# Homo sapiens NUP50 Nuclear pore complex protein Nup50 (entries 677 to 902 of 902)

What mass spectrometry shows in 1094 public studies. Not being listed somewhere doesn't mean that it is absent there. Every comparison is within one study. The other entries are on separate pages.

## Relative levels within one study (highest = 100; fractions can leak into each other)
- bone cancer cell lines 100, haematopoietic and lymphoid cancer cell lines 99, urinary tract cancer cells 82, esophagus cancer cell lines 78, down to pleura cancer cell lines 32
- HCC1569 cells 100, HCC1954 cells 70, HCC1187 cells 65, HCC1937 cells 61, down to MCF7 cells 45
- HCC1143 cells 100, CAL-51 cells 88, HCC38 cells 78, SUM149PT cells 73, down to HCC1419 cells 49
- embryoid bodies 100, induced pluripotent stem cells 89, foreskin fibroblasts 48
- RKO cells 100, induced pluripotent stem cells 77, HT-29 cells 49
- embryoid bodies 100, embryonic stem cells 91, foreskin fibroblasts 58
- PL-21 cells 100, PLB-985 cells 87, SKM-1 cells 77, OCI-AML5 cells 72, down to U-937 cells 26
- SH-4 cells 100, SK-MEL-1 cells 50, G-361 cells 31, RPMI-7951 cells 30, down to SK-MEL-3 cells 21
- SU.86.86 cells 100, KYSE-270 cells 66, COR-L24 cells 46, TT cells 40
- embryonic stem cells 100, 2102Ep cells 60, foreskin fibroblasts 17
- NUGC cells 100, HFE cells 55, MKN cells 48
- induced pluripotent stem cells 100, HUVEC 36, iPSC-derived endothelial cells 34
- Jurkat cells 100, HEK293T cells 53, CAL-33 cells 50, SK-N-AS cells 31
- Huh7 cells 100, Hep3B cells 93, HuH-6 cells 84, PH5CH hepatocytes 56, down to SNU-182 cells 21
- Jurkat cells 100, A431 cells 91, SK-MEL-147 cells 65, LPS141 cells 64, down to SK-MEL-2 cells 34
- Panc 10.05 cells 100, SW1990 cells 47, HPAC cells 47, AsPC-1 cells 36, down to PANC-1 cells 23
- Huh7 cells 100, Hep3B cells 93, Huh-6 cells 84, PH5CH cells 55, down to SNU-182 cells 21
- GIN8 cells 100, GIN31 cells 73, GIN28 cells 44
- JHOC-5 cells 100, A2780 cells 83, IGROV1 cells 66, CaOV3 cells 61, down to OVSAHO cells 34
- fractions of neural stem cells: nucleus 100, whole 50, cytosol 36

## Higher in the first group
- 22Rv1 prostate cancer cells vs benign RWPE-1 cells, both in MEM — human 22Rv1 prostate cancer cells vs human RWPE-1 benign prostate epithelial cells — 1.6-fold (n=3)
- 24 h after induction vs uninduced, both DMSO vehicle — chromatin fraction of human BLaER1 cells — 1.5-fold (n=3)
- triple-negative breast tumor vs matched adjacent non-tumor tissue — surgically resected breast tissue from patients with triple-negative breast cancer — 2-fold (n=9)
- active eosinophilic esophagitis vs controls without active disease — esophageal biopsies from people — 2.1-fold (n=15)
- V8 protease (24 h) vs vehicle control — culture medium of human HaCaT keratinocytes — 2.3-fold (n=5)
- E326K GCase overexpression vs empty vector — human Flp-In T-REx HEK293 cells inducibly expressing V5-FLAG-tagged GCase or empty vector — 1.4-fold (n=2)
- L444P GCase overexpression vs empty vector — human Flp-In T-REx HEK293 cells inducibly expressing V5-FLAG-tagged GCase or empty vector — 1.4-fold (n=2)
- POMGNT1 knockout vs wild type — human HEK293T cells — 1.6-fold (n=5)
- HCMV infection (72 h) vs mock, in wild-type cells — human HFF-1 foreskin fibroblasts — 1.6-fold (n=4)
- HCMV infection (72 h) vs mock, in ZAP knockout cells — human HFF-1 foreskin fibroblasts — 1.9-fold (n=4)
- 25 µM mitragynine (24 h) vs DMSO vehicle — human HT-29 colorectal adenocarcinoma cells — 1.9-fold (n=5)
- 50 µM mitragynine (24 h) vs DMSO vehicle — human HT-29 colorectal adenocarcinoma cells — 1.8-fold (n=5)
- iPSC 201B7 vs parental dermal fibroblasts — human induced pluripotent stem cells 201B7 vs human dermal fibroblasts HDF1388 in culture — 2.1-fold (n=3)
- PUM2 siRNA vs non-targeting siRNA — human KGN granulosa tumor cells — 1.7-fold (n=3)
- hepatocellular carcinoma tumor vs adjacent non-tumor tissue — liver tissue from patients with hepatocellular carcinoma — 1.7-fold (n=124)
- TNF (24 h) vs untreated — cultured human lung microvascular endothelial cells — 2.3-fold (n=3)
- 100 nM crenolanib vs DMSO control — extracellular vesicles secreted by human MOLM-14 acute myeloid leukemia cells — 1.5-fold (n=3)
- 10 nM crenolanib plus 50 nM HPI-1 vs DMSO control — extracellular vesicles secreted by human MOLM-14 acute myeloid leukemia cells — 1.3-fold (n=3)
- day 10 vs day 1 of differentiation, without IGF1 — primary human myotubes differentiated in culture from skeletal muscle myoblasts in serum-free medium — 1.6-fold (n=4)
- 12 h after enzymatic dissociation vs undissociated monolayer — human induced pluripotent stem cell-derived retinal pigment epithelium monolayers — 1.4-fold (n=3)
- 48 h after enzymatic dissociation vs undissociated monolayer — human induced pluripotent stem cell-derived retinal pigment epithelium monolayers — 1.6-fold (n=3)
- TNF plus cycloheximide (24 h) vs before treatment — culture supernatant of human THP-1 cells — 3-fold (n=4)

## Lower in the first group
- 6 Gy irradiation (48 h) vs untreated, in PBRM1 knockout cells — human 1BR3-hTERT immortalized fibroblasts — 1.5-fold (n=2)
- bleomycin (60 ug/mL, 72 h) vs DMSO control — human A549 lung adenocarcinoma cells — 1.6-fold (n=5)
- 4 Gy ionizing radiation vs unirradiated, both PRDX6 knockdown — human A549 lung carcinoma cells — 1.7-fold (n=3)
- doxycycline-induced EWSR1-FLI1 knockdown vs untreated — human A673 Ewing sarcoma cells with doxycycline-inducible EWSR1-FLI1 shRNA — 1.6-fold (n=3)
- osteogenic induction for 14 days vs growth medium (day 0), mock control cells — human ASC/TERT1 adipose-derived mesenchymal stem cells carrying an empty vector — 2-fold (n=3)
- 1% O2 vs 20% O2 for 7 days — primary human coronary artery endothelial cells cultured for 7 days — 1.5-fold (n=5)
- neurons vs neural progenitor cells — cortical neurons differentiated from human induced pluripotent stem cells vs neural progenitor cells differentiated from human induced pluripotent stem cells — 1.6-fold (n=6)
- cortical organoids (IDMA medium) vs undifferentiated iPSCs — 10-week cortical organoids differentiated from human induced pluripotent stem cells vs human induced pluripotent stem cells (UCLiOO017-A-1 line) — 4.7-fold (n=3)
- conversion into adipocyte-like cells vs non-converted fibroblasts — normal human dermal fibroblasts cultured in vitro — 2.4-fold (n=6)
- 14 days of differentiation (PBS) vs undifferentiated — human neural stem cells differentiated in culture for 14 days vs human neural stem cells in culture — 1.7-fold (n=3)
- miR-497-5p mimic vs negative control mimic — human DLD-1 colorectal cancer cells — 1.6-fold (n=3)
- 5 µM FRB44 vs untreated — patient-derived GNS166 glioma stem cells cultured as adherent neural stem cell cultures — 2-fold (n=4)
- 5 µM FRB56 vs untreated — patient-derived GNS166 glioma stem cells cultured as adherent neural stem cell cultures — 1.9-fold (n=4)
- miR-195-5p mimic vs negative control mimic — human HCT116 colorectal cancer cells — 1.6-fold (n=3)
- miR-497-5p mimic vs negative control mimic — human HCT116 colorectal cancer cells — 1.6-fold (n=3)
- Httex1 72Q vs Httex1 16Q — urea-soluble insoluble fraction of human HEK293 cells transfected with huntingtin exon 1 constructs — 2.2-fold (n=3)
- day 12 of hepatogenic differentiation vs day 0 undifferentiated — human induced pluripotent stem cells undergoing hepatogenic differentiation — 3.8-fold (n=4)
- day 12 of HC3X differentiation vs day 0 undifferentiated — human induced pluripotent stem cells undergoing hepatogenic differentiation — 4-fold (n=4)
- day 20 of HC3X differentiation vs day 0 undifferentiated — human induced pluripotent stem cells undergoing hepatogenic differentiation — 4.4-fold (n=4)
- HNF4A DNA-binding domain deletion vs wild type, at day 16 — immature hepatocytes (day 16 of differentiation) derived from human embryonic stem cells — 1.6-fold (n=4)
- HK83 Δtle5 Δglh vs wild-type HK83, both with A. actinomycetemcomitans JP2 — immortalized human gingival keratinocyte HGEK-16 cells — 1.7-fold (n=6)
- miR-940 overexpression vs control pre-miR transfection — human HT-1080 fibrosarcoma cells — 2.4-fold (n=4)
- ionizing radiation-induced senescence vs proliferating cells — human hTERT RPE-1 retinal pigment epithelial cells — 3-fold (n=4)
- day 7 vs day 0 of differentiation — human imBMEP-A immortalized bone marrow erythroid progenitor cells — 1.7-fold (n=8)
- Inflachromene (5 days) vs untreated — proliferative early-passage human IMR90 lung fibroblasts — 2.5-fold (n=3)
- serum starvation (0.01% FBS, 1 day) vs complete medium — proliferative early-passage human IMR90 lung fibroblasts — 2-fold (n=3)
- induced hepatocytes vs iPSCs, both control — induced hepatocytes differentiated from human iPSCs in culture vs human induced pluripotent stem cells — 2.2-fold (n=5)
- Ngn2-induced neurons (18 days) vs hiPSCs — human hiPSC-derived Ngn2-induced neurons vs human hiPSCs — 4.3-fold (n=2)
- day 4 vs day 0 of neuronal differentiation — H9 human embryonic stem cells differentiating into induced neurons by NGN2 induction — 1.4-fold (n=2)
- day 6 vs day 0 of neuronal differentiation — H9 human embryonic stem cells differentiating into induced neurons by NGN2 induction — 1.3-fold (n=2)
- day 8 vs day 0 of neuronal differentiation — H9 human embryonic stem cells differentiating into induced neurons by NGN2 induction — 2.3-fold (n=2)
- day 10 vs day 0 of neuronal differentiation — H9 human embryonic stem cells differentiating into induced neurons by NGN2 induction — 2.4-fold (n=2)
- day 12 vs day 0 of neuronal differentiation — H9 human embryonic stem cells differentiating into induced neurons by NGN2 induction — 1.9-fold (n=2)
- 9 days of differentiation vs undifferentiated iPSCs — human iPSC-derived NGN2-induced glial-free excitatory neurons (igNeurons) differentiated from iPSCs — 3.9-fold (n=3)
- day 40 neurons vs undifferentiated iPSCs — human iPSC-derived NGN2-induced glial-free excitatory neurons (igNeurons) differentiated from iPSCs — 12-fold (n=3)
- day 7 of neuronal induction vs undifferentiated iPSCs — human iPSC-derived cells carrying doxycycline-inducible NGN2, cultured feeder-free — 2.5-fold (n=3)
- day 14 of neuronal induction vs undifferentiated iPSCs — human iPSC-derived cells carrying doxycycline-inducible NGN2, cultured feeder-free — 3.1-fold (n=3)
- day 60 vs day 5 of maturation, wild type — human iPSC-derived cardiomyocytes — 10-fold (n=3)
- day 60 vs day 5 of maturation, cTnC D65A mutant — human iPSC-derived cardiomyocytes — 9.9-fold (n=3)
- iPSC-derived endothelial cells (day 21) vs undifferentiated iPSCs — human iPSC-derived endothelial cells vs human induced pluripotent stem cells — 2.8-fold (n=3)
- day 17 of differentiation vs day 0 — human induced pluripotent stem cells differentiated into keratinocytes in culture — 2.1-fold (n=5)
- day 7 of neuronal differentiation vs undifferentiated iPSCs — human KOLF2.1J iPSCs differentiated into neurons in culture — 1.7-fold (n=5)
- day 10 of neuronal differentiation vs undifferentiated iPSCs — human KOLF2.1J iPSCs differentiated into neurons in culture — 2.7-fold (n=5)
- day 14 of neuronal differentiation vs undifferentiated iPSCs — human KOLF2.1J iPSCs differentiated into neurons in culture — 3.9-fold (n=5)
- day 21 of neuronal differentiation vs undifferentiated iPSCs — human KOLF2.1J iPSCs differentiated into neurons in culture — 4.3-fold (n=5)
- day 28 of neuronal differentiation vs undifferentiated iPSCs — human KOLF2.1J iPSCs differentiated into neurons in culture — 4.8-fold (n=5)
- day 5 vs day 0 of doxycycline-induced NGN3 differentiation — human NGN3-inducible iPSC-derived neurons (NGN3m line) differentiated in culture — 1.5-fold (n=3)
- day 13 of differentiation vs day 0 iPSCs — human Ff-I01 iPSCs differentiated into hepatocyte-like cells in 2D culture — 1.6-fold (n=3)
- day 21 of differentiation vs day 0 iPSCs — human Ff-I01 iPSCs differentiated into hepatocyte-like cells in 2D culture — 1.5-fold (n=3)
- chronic BRAF-inhibitor resistant vs parental, both DMSO-treated — human K029A melanoma cells — 1.8-fold (n=3)
- MYLIP knockdown vs non-targeting control — lysosomes isolated by Lyso-IP from human K562 CRISPRi cells (total lysosomal extract) — 1.4-fold (n=3)
- ATP6V1E1 knockdown vs non-targeting control — lysosomes isolated by Lyso-IP from human K562 CRISPRi cells (total lysosomal extract) — 2.2-fold (n=3)
- differentiation day 2 (48 h) vs proliferating myoblasts (day -1) — immortalized human KM155C25 skeletal muscle satellite cells — 1.6-fold (n=3)
- differentiation day 3 (72 h) vs proliferating myoblasts (day -1) — immortalized human KM155C25 skeletal muscle satellite cells — 1.7-fold (n=3)
- differentiation day 4 (96 h) vs proliferating myoblasts (day -1) — immortalized human KM155C25 skeletal muscle satellite cells — 1.7-fold (n=3)
- 10 nM R1881 vs ethanol vehicle — human LNCaP cells grown in charcoal-stripped serum medium — 1.7-fold (n=3)
- day 15 of differentiation vs day 0, wild type — human LUHMES cells differentiated towards neurons in culture — 2.2-fold (n=3)
- M1 macrophages vs monocytes — monocyte-derived myeloid cells from healthy human blood donors vs monocytes from healthy human blood donors — 2-fold (n=3)
- M2 macrophages vs monocytes — monocyte-derived myeloid cells from healthy human blood donors vs monocytes from healthy human blood donors — 2.3-fold (n=3)
- STARD7 shRNA knockdown vs control shRNA — human MCF7 breast cancer cells — 1.6-fold (n=3)
- palbociclib (7 days) vs DMSO, in serum-containing medium — human MDA-MB-231 breast cancer cells — 1.8-fold (n=2)
- palbociclib (7 days) vs DMSO, serum-free medium for the last 24 h — human MDA-MB-231 breast cancer cells — 1.6-fold (n=3)
- radioresistant vs parental (radiosensitive) — human MDA-MB-231 triple-negative breast cancer cells — 1.8-fold (n=3)
- day 59 duct-like organoids vs day 13 pancreatic progenitors — pancreatic cells differentiated in vitro from human embryonic stem cell line HUES8 — 1.4-fold (n=3)
- doxycycline-induced EWSR1-FLI1 knockdown vs untreated — human POE Ewing sarcoma cells with doxycycline-inducible EWSR1-FLI1 shRNA — 1.7-fold (n=3)
- ZNF217 knockout vs wild type — human RC-K8 lymphoma cell clones — 1.7-fold (n=4)
- day 3 vs day 0 of neuronal induction, 2D culture — human ReNcell neural stem cells differentiated into neurons — 1.7-fold (n=2)
- day 8 vs day 0 of neuronal induction, 2D culture — human ReNcell neural stem cells differentiated into neurons — 2-fold (n=2)
- day 18 vs day 0 of neuronal induction, 2D culture — human ReNcell neural stem cells differentiated into neurons — 2.2-fold (n=2)
- day 3 vs day 0 of neuronal induction, 3D culture — human ReNcell neural stem cells differentiated into neurons — 1.5-fold (n=2); this study has 2 more such comparisons
- miR-143 mimic vs scrambled control miRNA — primary human retinal endothelial cells — 1.6-fold (n=4)
- doxycycline-induced EWSR1-FLI1 knockdown vs untreated — human RH-1 Ewing sarcoma cells with doxycycline-inducible EWSR1-FLI1 shRNA — 1.9-fold (n=3)
- retinoic acid (7 days) vs vehicle — human SH-SY5Y neuroblastoma cells — 1.5-fold (n=3)
- retinoic acid then retinoic acid plus TPA in 3% FBS for 6 days vs undifferentiated — human SH-SY5Y neuroblastoma cells — 1.8-fold (n=3)
- differentiation for 10 days vs undifferentiated, wild type — human SH-SY5Y neuroblastoma cells — 1.9-fold (n=3)
- chronic vs acute stimulation at day 6 — in vitro stimulated primary human T cells — 1.6-fold (n=3)
- day 60 vs day 40 — intact dorsal forebrain-enriched telencephalic organoids grown from human H9 embryonic stem cells — 1.3-fold (n=3)
- PMA-differentiated M0 macrophages vs undifferentiated THP-1 monocytes — PMA-differentiated human THP-1 macrophages vs human THP-1 cells — 1.7-fold (n=3)
- reconditioning with whole blood vs decellularized — tissue-engineered human veins — 1.8-fold (n=15)
- TA shRNA knockdown vs no knockdown, both with doxycycline for 9 days — human WaGa Merkel cell carcinoma cells — 1.7-fold (n=3)
- TA shRNA knockdown vs wild type (10 days) — human WaGa Merkel cell carcinoma cells — 1.6-fold (n=3)

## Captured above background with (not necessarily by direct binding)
- ARNTL pull-down vs IgG, enzalutamide-resistant 42D cells — RIME pull-downs from human 42D enzalutamide-resistant prostate cancer cells — 5.9-fold (n=4)
- KRAS G12V PhastID pull-down vs no-bait control — PhastID proximity-labeling streptavidin pull-downs from human A549 cells — 4-fold (n=3)
- anti-TMEM160 co-IP vs no-antibody control — anti-TMEM160 co-immunoprecipitation from human A549 lung adenocarcinoma cells — 18-fold (n=3)
- TurboID-PARP7 pull-down vs parental cells without TurboID — streptavidin pull-downs of biotinylated proteins from human HAP1 cells — quantified only in TurboID-PARP7 (n=3)
- HDAC1-FLAG pull-down vs control pull-down — anti-FLAG pull-downs from human HAP1 cells — 6.4-fold (n=3)
- TSR1-GFP pull-down vs untagged control — anti-GFP pull-downs from human HCT116 cells — 5.9-fold (n=3)
- RPN11-tag pull-down vs untagged wild-type control, both crosslinked — streptavidin pull-downs from human HCT116 cells — quantified only in RPN11 bait (n=2)
- BioID2-RPA3 pull-down vs parental cells without bait, untreated — streptavidin pull-downs of biotinylated proteins from human HEK293 Flp-In T-REx cells — quantified only in RPA3 untreated (n=3)
- BirA*Flag-tLT330 pull-down vs BirA*Flag alone — streptavidin pull-downs from human HEK293 cells — 2.5-fold (n=3)
- tLT330-BirA*Flag pull-down vs BirA*Flag alone — streptavidin pull-downs from human HEK293 cells — 3.3-fold (n=3)
- BmTyr with Cu labeling vs untransfected — human HEK293T cells, nucleus proximity-labeling samples — 7.1-fold (n=3)
- FLAG-Nup50 (aa 1-120) pull-down vs empty vector — anti-FLAG pull-downs from human HEK293T cells — 1300-fold (n=3)
- GFP-TRIB3 pull-down vs GFP alone — anti-GFP pull-downs from human HEK293T cells transiently expressing GFP-fusion proteins — 7.2-fold (n=3)
- GFP-TRIB3 C-terminal deletion pull-down vs GFP alone — anti-GFP pull-downs from human HEK293T cells transiently expressing GFP-fusion proteins — 8.1-fold (n=3)
- nucleosome pull-down vs empty beads — streptavidin-bead pull-downs from human HEK293T cell lysate — 11-fold (n=3)
- chromatosome (unmodified H1.2) pull-down vs empty beads — streptavidin-bead pull-downs from human HEK293T cell lysate — 11-fold (n=3)
- APEX2-lamin A fusion vs free APEX2 — streptavidin pull-downs of biotinylated proteins from live human HEK293T cells expressing APEX2 constructs — 2.3-fold (n=4)
- CP110 pull-down vs no-antibody control — centrosome-bait immunoprecipitates from iPSC-derived human neurons (day 40) — quantified only in CP110 (n=4)
- MYB ChIP vs IgG ChIP, both dTAG-treated — ChIP pull-downs of crosslinked chromatin from human Jurkat cells — 2.1-fold (n=4)
- Kv1.3-TurboID fusion pull-down vs non-TurboID control pull-down — streptavidin pull-downs of biotinylated proteins from human Jurkat T cells — quantified only in Kv1.3-TurboID (n=3)
- ARNTL pull-down vs IgG, cells in FBS — RIME pull-downs from human LNCaP prostate cancer cells — 5-fold (n=4)
- ARNTL pull-down vs IgG, cells treated with enzalutamide for 48 h — RIME pull-downs from human LNCaP prostate cancer cells — 5.2-fold (n=4)
- IFNAR2-TurboID vs Lyn11-GFP-TurboID, both with IFN-α2 for 60 min — streptavidin pull-downs of biotinylated proteins from human MRC-5/hTERT lung fibroblasts expressing TurboID fusions — quantified only in IFNAR2 60 min (n=3)
- IRF9-TurboID vs TurboID-GFP, both with IFN-α2 for 120 min — streptavidin pull-downs of biotinylated proteins from human MRC-5/hTERT lung fibroblasts expressing TurboID fusions — 3.2-fold (n=3)
- CXXC1 pull-down vs IgG control — anti-IgG, anti-CXXC1 and anti-SETD1 immunoprecipitations from human multiple myeloma cells — 3.2-fold (n=4)
- 673A-MA probe pull-down vs DMSO no-probe control — streptavidin pull-downs from human cells with doxycycline-induced NRAS Q61R expression after 14 days of senescence induction — 6.6-fold (n=4)
- Flag-Tet2CD pull-down vs empty vector pull-down — anti-FLAG pull-downs from human SW620 colon cancer cells — quantified only in SW620 Tet2CD (n=3, technical repeats)
- NS5 BioID vs negative control — BioID proximity-labelled proteins from human T-REx HEK293 cells — 5-fold (n=4)
- TurboID-PML wild type vs TurboID alone — streptavidin pull-downs from human U2OS cell lines stably expressing TurboID constructs — 3.2-fold (n=3)
- TurboID-PML 3MAS mutant vs TurboID alone — streptavidin pull-downs from human U2OS cell lines stably expressing TurboID constructs — 2.6-fold (n=3)

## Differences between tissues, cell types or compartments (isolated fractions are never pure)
- embryonal carcinoma cells vs foreskin fibroblasts — Homo sapiens — 3.8-fold higher (n=3)
- primary adipocytes vs stromal vascular fraction — Homo sapiens — 3.9-fold lower (n=7)
- nucleus vs cytosol, resting cells — Homo sapiens CD4+ T cells — 2.5-fold higher (n=3)
- isolated cerebral vessels vs bulk cortical tissue — cortical brain tissue of healthy adult humans — 1.9-fold higher (n=4)
- nucleus vs cytoplasm in mock-infected cells — Homo sapiens cultured cells — 8.6-fold higher (n=4)
- embryonic stem cells vs foreskin fibroblasts — Homo sapiens — 6-fold higher (n=3)
- fibroblasts vs iPSCs — Homo sapiens — 1.6-fold lower (n=3)
- foreskin fibroblasts vs H9 embryonic stem cells — Homo sapiens — 1.6-fold lower (n=3)
- foreskin fibroblasts vs HS980 embryonic stem cells — Homo sapiens — 1.6-fold lower (n=3)
- nuclear vs cytoplasmic fraction, mock-infected — Homo sapiens foreskin fibroblasts — 13-fold higher (n=3)
- nuclear fraction vs cytoplasmic fraction — Homo sapiens HEK293F cells — 8.9-fold higher (n=4)
- microsomes vs cell lysate — human HEK293T cells expressing cleavable epitope-tagged REEP5 — 1.3-fold higher (n=3)
- HT-29 cells vs iPSCs — Homo sapiens — 1.6-fold lower (n=3)
- HUVECs vs iPSCs — Homo sapiens — 2.7-fold lower (n=3)
- neurites vs somata, wild-type ZNF804A — Homo sapiens iPSC-derived cortical neurons — 2.6-fold lower (n=5)
- KURAMOCHI vs CAOV3 cells — Homo sapiens — 1.7-fold lower (n=6)
- low-density vs normal-density neutrophils, both from G-CSF-treated donors — Homo sapiens — 3.1-fold higher (n=6)
- nucleus vs whole cell input — human neural stem cells — 1.9-fold higher (n=4)
- nucleus vs cytosol — human neural stem cells — 2.8-fold higher (n=4)
- hSYN1::dTomato+ neurons vs SOX2::EGFP+ progenitors at day 40 — Homo sapiens — 1.4-fold lower (n=3)
- hSYN1::dTomato+ neurons vs SOX2::EGFP+ progenitors at day 60 — Homo sapiens — 1.3-fold lower (n=3)
- PC3 vs 22RV1 cells, both vehicle controls in full medium — Homo sapiens — 1.9-fold lower (n=2)

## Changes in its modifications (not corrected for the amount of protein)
- K127 acetylation (Q9UKX7): HDAC3 knockout with catalytically inactive HDAC3 vs wild type — human HAP1 cells — 1.7-fold higher (n=3)
- K249 acetylation (Q9UKX7): MS-275 (3 µM, 24 h) vs untreated — human HAP1 cells — 1.5-fold lower (n=3)
- K361 acetylation (Q9UKX7): HDAC3 knockout with catalytically inactive HDAC3 vs wild type — human HAP1 cells — 1.3-fold higher (n=3)
- K8 acetylation (Q9UKX7): MS-275 (3 µM, 24 h) vs untreated — human HAP1 cells — 1.7-fold lower (n=3)
- K8 acetylation (Q9UKX7): KANSL2 knockout vs wild type — human JJN3 multiple myeloma cells — 1.8-fold higher (n=4)
- S221 phosphorylation (Q9UKX7): SARS-CoV-2 infection (24 h) vs mock — human A549-ACE2 cells — 2-fold higher (n=3)
- S221 phosphorylation (Q9UKX7): 30 min anti-IgM stimulation vs unstimulated, both with DMSO solvent — human BL-2 Burkitt lymphoma cells — 2.6-fold higher (n=2)
- S221 phosphorylation (Q9UKX7): 10% serum (10 min) vs untreated — human BT-474 cells — 2.9-fold higher (n=4)
- S221 phosphorylation (Q9UKX7): 10% serum (10 min) vs untreated — human cardiac myocytes (HCM) in culture — 4.8-fold higher (n=4)
- S221 phosphorylation (Q9UKX7): VEGFA (5 min) vs untreated — human coronary artery endothelial cells in culture — quantified only in VEGFA 5 min (n=4)
- S221 phosphorylation (Q9UKX7): 10% serum (10 min) vs untreated — human DLD-1 cells — 5.7-fold higher (n=4)
- S221 phosphorylation (Q9UKX7): orthochromatic stage vs polychromatophilic stage — FACS-sorted erythroid cells from in vitro differentiation of human CD34+ hematopoietic stem and progenitor cells — 2.1-fold higher (n=4)
- S221 phosphorylation (Q9UKX7): MRTX1257 (72 h) vs DMSO — human NCI-H358 lung cancer cells — 1.4-fold lower (n=4)
- S221 phosphorylation (Q9UKX7): 10% serum (10 min) vs untreated — human HaCaT cells — 3.1-fold higher (n=4)
- S221 phosphorylation (Q9UKX7): Salmonella infection (30 min) vs uninfected — human HCT116 cells — 1.6-fold higher (n=3)
- S221 phosphorylation (Q9UKX7): Salmonella infection for 2 h vs 30 min — human HCT116 cells — 1.6-fold lower (n=3)
- S221 phosphorylation (Q9UKX7): calcium ionophore-derived EVs (30 min) vs PBS — human HMEC-1 microvascular endothelial cells — 1.9-fold higher (n=3)
- S221 phosphorylation (Q9UKX7): activation for 15 min vs unstimulated — human Jurkat T cells — 5-fold higher (n=3)
- S221 phosphorylation (Q9UKX7): FGF4 (1 h) vs untreated — human MCF-7 breast cancer cells — 14-fold higher (n=3)
- S221 phosphorylation (Q9UKX7): MRTX1257 (24 h) vs DMSO — human MIA PaCa-2 pancreatic cancer cells — 1.6-fold lower (n=4)
- S221 phosphorylation (Q9UKX7): 10% serum (10 min) vs untreated — human MIA PaCa-2 cells — 2.2-fold higher (n=4)
- S221 phosphorylation (Q9UKX7): 10% serum (10 min) vs untreated — human ML-1 cells — 3.1-fold higher (n=4)
- S221 phosphorylation (Q9UKX7): vvDD-IL2 vaccinia virus infection vs mock — human PANC-1 pancreatic carcinoma cells — 1.5-fold higher (n=4)
- S221 phosphorylation (Q9UKX7): USP7 inhibitor (2 h) vs untreated — human retinal pigment epithelial cells — 1.8-fold higher (n=3)
- S221 phosphorylation (Q9UKX7): USP7 inhibitor (4 h) vs untreated — human retinal pigment epithelial cells — 1.6-fold higher (n=2)
- S221 phosphorylation (Q9UKX7): okadaic acid vs untreated — human retinal pigment epithelial cells — 2.2-fold higher (n=3)
- S221 phosphorylation (Q9UKX7): SCF (8 min) vs untreated — human skin-derived mast cells cultured from skin — quantified only in SCF 8 min (n=3)
- S221 phosphorylation (Q9UKX7): SCF (8 min) vs untreated — human skin-derived mast cells cultured from foreskin tissue — quantified only in SCF 8 min (n=3)
- S221 phosphorylation (Q9UKX7): 4 days vs 0 min of differentiation — human pluripotent stem cells differentiating into cerebral organoids — 1.6-fold lower (n=4)
- S221 phosphorylation (Q9UKX7): 8 days vs 0 min of differentiation — human pluripotent stem cells differentiating into cerebral organoids — 1.9-fold lower (n=4)
- S221 phosphorylation (Q9UKX7): LB-100 (4 µM, 12 h) vs untreated — human SW-480 colorectal adenocarcinoma cells — 2.2-fold higher (n=4)
- S221 phosphorylation (Q9UKX7): MRTX1257 (24 h) vs DMSO — human SW837 colorectal cancer cells — 1.3-fold lower (n=4)
- S221 phosphorylation (Q9UKX7): MRTX1257 (72 h) vs DMSO — human SW837 colorectal cancer cells — 1.5-fold lower (n=4)
- S221 phosphorylation (Q9UKX7): 10 µM ALGERNON (72 h) vs untreated — human U251 glioblastoma cells — 2-fold higher (n=4)
- S221 phosphorylation (Q9UKX7): thapsigargin (1 h) vs DMSO control — human U2OS cells — 2.7-fold higher (n=4)
- S221 phosphorylation (Q9UKX7): thapsigargin with PERK inhibitor (2 h) vs thapsigargin alone (1 h) — human U2OS cells — 3.2-fold lower (n=4)
- S221 phosphorylation (Q9UKX7): trametinib (1 µM, 2 h) vs DMSO — human WM239a melanoma cells stably expressing BRAF V600E — 2.3-fold lower (n=4)
- S270 phosphorylation (Q9UKX7): 10% serum (10 min) vs untreated — human ML-1 cells — 2.2-fold lower (n=4)
- S296 phosphorylation (Q9UKX7): 10% serum (10 min) vs untreated — human cardiac myocytes (HCM) in culture — 2.2-fold higher (n=4)
- S315 phosphorylation (Q9UKX7): 10% serum (10 min) vs untreated — human BT-474 cells — 4.6-fold higher (n=4)
- S315 phosphorylation (Q9UKX7): 10% serum (10 min) vs untreated — human cardiac myocytes (HCM) in culture — 3.1-fold higher (n=4)
- S315 phosphorylation (Q9UKX7): 10% serum (10 min) vs untreated — human DLD-1 cells — 4.7-fold higher (n=4)
- S315 phosphorylation (Q9UKX7): Salmonella infection (30 min) vs uninfected — human HCT116 cells — 1.7-fold lower (n=3)
- S315 phosphorylation (Q9UKX7): Salmonella infection (2 h) vs uninfected — human HCT116 cells — 2.1-fold lower (n=3)
- S315 phosphorylation (Q9UKX7): 10% serum (10 min) vs untreated — human ML-1 cells — 2.8-fold higher (n=4)
- S330 phosphorylation (Q9UKX7): cisplatin for 24 h vs untreated, V5-CT45 cells — human OVCAR5 ovarian cancer cells — 2.2-fold lower (n=4)
- S52 phosphorylation (Q9UKX7): 10% serum (10 min) vs untreated — human HepG2 cells — 9.7-fold lower (n=4)
- T246 phosphorylation (Q9UKX7): 30 min anti-IgM stimulation vs unstimulated, both with DMSO solvent — human BL-2 Burkitt lymphoma cells — 3.1-fold lower (n=2)
- T246 phosphorylation (Q9UKX7): copanlisib plus subasumstat (24 h) vs vehicle control (24 h) — human pancreatic ductal adenocarcinoma cells — 2.8-fold lower (n=3)
- T246 phosphorylation (Q9UKX7): 4 days vs 0 min of differentiation — human pluripotent stem cells differentiating into cerebral organoids — 1.5-fold lower (n=4)
- T246 phosphorylation (Q9UKX7): 8 days vs 0 min of differentiation — human pluripotent stem cells differentiating into cerebral organoids — 2.1-fold lower (n=4)